**Adenylyl cyclase-associated protein (cas-2), Caenorhabditis elegans**

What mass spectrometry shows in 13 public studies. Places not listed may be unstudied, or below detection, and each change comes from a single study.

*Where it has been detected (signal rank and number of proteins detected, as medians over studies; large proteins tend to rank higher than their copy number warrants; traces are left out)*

  young adult [#2200 of 5400 (1 study)]
  whole animal [#2400 of 5000 (3 studies, 1800 to 2500)]
  whole body [#2600 of 5100 (3 studies, 2200 to 2800)]
  whole organism [#2500 of 4500 (5 studies, 2200 to 3400)]

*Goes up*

  single whole adult Caenorhabditis elegans worms | adult day 10 vs adult day 5 | 1.8× (n=10)
  1-day-old adult Caenorhabditis elegans wild-type worms | cisplatin (300 ug/ml, 6 h) vs untreated | 1.4× (n=4)